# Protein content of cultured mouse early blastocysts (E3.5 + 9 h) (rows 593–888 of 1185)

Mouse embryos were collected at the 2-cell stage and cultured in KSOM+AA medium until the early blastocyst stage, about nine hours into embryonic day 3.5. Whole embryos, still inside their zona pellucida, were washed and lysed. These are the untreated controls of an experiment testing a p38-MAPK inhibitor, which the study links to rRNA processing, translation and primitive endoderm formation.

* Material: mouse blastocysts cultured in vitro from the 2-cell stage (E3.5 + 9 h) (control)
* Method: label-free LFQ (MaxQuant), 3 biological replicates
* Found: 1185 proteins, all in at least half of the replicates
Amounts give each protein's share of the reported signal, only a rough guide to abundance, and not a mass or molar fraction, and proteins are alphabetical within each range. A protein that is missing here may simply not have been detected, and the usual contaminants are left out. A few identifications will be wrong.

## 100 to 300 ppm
Aars1; Acadl; Acp1; Actr2; Akap12; Alyref/Alyref2; Anxa2; Apex1; Apoo; Arpc1b; Ass1.
Atp5f1d; Bcat1; Bsg; Cad; Capza1; Cbr1; Cbx3; Cd63; Cdh1; Cfl2; Chchd2.
Clta; Cmpk1; Copb2; Copg1; Cops2; Cops3; Cops5; Cops6; Cox5b; Cox7a2; Csnk2a1.
Cstb; Dars1; Ddt; Dhx15; Echdc2; Eftud2; Eif1ax/Eif1a; Eif3d; Eif3m; Eif4a3; Eif4b.
Eif4h; Eif6; Etf1; Fam151a; Farsa; Fbxo15; Fkbp1a; G3bp1; Galm; Gars1; Get3.
Glrx3; Glrx5; Glud1; Gm2a; Gmps; Gps1; Gspt1/Gspt2; Gulo; Hars1; Hat1; Hdlbp.
Hibadh; Hnrnpa0; Hspa1a/Hspa1b; Idh2; Igf2bp1; JUP; Kbtbd8; Khdc1c/Khdc1a; Larp4; Lbr; Lrp2.
Lrrc47; Mapk1; Mcm3; Mcm4; Mcm7; Metap2; Naa50; Ndufs1; Nexn; Nipsnap1; Nlrp9a.
Nono; Npc2; Pafah1b1; Pc; Pdia4; Pfdn1; Pfdn2; Pitrm1; Polr2g; Ppib; Ppp1ca.
Prmt1; Prune1; Psma2; Psmb2; Psmb4; Psmd12; Psmd13; Psmd8; Pycr3; Rab6a/Rab6b; Rbmxl1/Rbmx.
Rpl29; Rpl37a; Rsl1d1; Sae1; Sarnp; Sars1; Sec61a1; Snu13; Snx3; Sod2; Ssrp1.
Tagln2; Tigar; Timd2; Timm8a1; Top1; Top2a; Tpi1; Tuba1b; Ube2m; Uso1; Usp7.
Vps35; Zmpste24.

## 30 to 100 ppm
Abce1; Abcf1; Acly; Acot13; Adh5; Adrm1; Adsl; Aldh6a1; Ap2b1; Arf5; Arhgap1; Arpc2; Arpc3; Atp5if1; Atp5mg; Atp5mk; Atp6v1g1; Atxn2l; AU015836.
Btf3l4; Bzw1; Cab39; Cacybp; Cd9; Cdc37; Cfdp1; Chchd3; Chchd6; Chmp4b; Cltb; Cops8; Copz1; Crip2; Crym; Csnk2b; Csrp1; Cul4b; Cyb5b.
Cyp2s1; Ddost; Ddx17; Dnpep; Drg1; Edc4; Eif2a; Eif3g; Eif3h; Eif3k; Eif4e; Elavl1; Fasn; Fbxw15; Fbxw28; Fdps; Fubp1; Fxr1; Galk1.
Gbe1; Gcat; Glmn; Glul; Gnb1; Gnpda2; Gnpnat1; Grhpr; Grpel1; Gstt2; Hdac1; Hmga2; Htra2; Hyou1; Igbp1; Igf2r; Impdh1; Ist1; Jpt2.
Kgd4; Khdrbs1/Khdrbs3/Khdrbs2; Lancl1; Letm1; Lmna; Lsm3; Lsm6; Magoh/Magohb; Map1lc3b/Map1lc3a; Matr3; Me2; Mrpl12; Mtpn; Myef2; Nars1; Ndufs2; Ndufs3; Nop2; Npl.
Nutf2; Ola1; Pacsin2; Pafah1b3; Pfdn6; Phpt1; Pls1; Polr2d; Ppa1; Ppid; Ppm1a; Ppp2ca/Ppp2cb; Psmb7; Psmd4; Psmd6; Psmd7; Ptges3; Rab5c; Raly.
Rbm8a; Rbx1; Rhot1; Rmdn3; Rock1; Rpe; Rpn2; Rras2/Rras; Rrm1; Sdha; Sec61b; Sf3a1; Sf3b1; Sf3b3; Sgta; Slc25a1; Snrnp70; Snrpa1; Snrpb/Snrpn.
Snrpd2; Snrpe; Snx1; Snx2; Sptan1; Srprb; Suclg1; Tacc3; Tcea1; Tdrp; Timm13; Timm50; Tma7; Tnpo1/Tnpo2; Tomm20; Tomm22; Tomm70; Tpd52l2; Tpm3.
Tubb3; Uap1; Uba2; Ube2i; Ubqln1; Upp1; Vamp3/Vamp2; Vars1; Ybx3; Znf706.